ADP-ribosylation factor-like 6 interacting protein 2 (Arl6ip2) in Rattus norvegicus

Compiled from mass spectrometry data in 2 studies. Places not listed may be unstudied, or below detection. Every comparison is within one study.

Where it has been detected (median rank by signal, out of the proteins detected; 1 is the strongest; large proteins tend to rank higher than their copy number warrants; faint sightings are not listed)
cerebellum molecular layer; rank 1400 of 5100 (1 study)
cerebellar white matter; rank 2000 of 4900 (1 study)
cardiomyocytes; rank 1800 of 4000 (1 study)